slc4a1a (Anion exchange protein) in Danio rerio

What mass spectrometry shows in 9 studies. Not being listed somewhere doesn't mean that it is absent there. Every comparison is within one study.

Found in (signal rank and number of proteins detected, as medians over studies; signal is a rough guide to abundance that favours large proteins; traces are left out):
heart atrium	#41 of 830 (1 study)
atrium	#130 of 5300 (1 study)
heart	#190 of 1200 (1 study)
liver	#320 of 3000 (2 studies, 110 to 530)
ventricle	#480 of 5000 (1 study)
eye	#510 of 2700 (1 study)
heart ventricle	#250 of 440 (1 study)
sperm	#850 of 4700 (1 study)
larval trunk	#3400 of 5700 (1 study)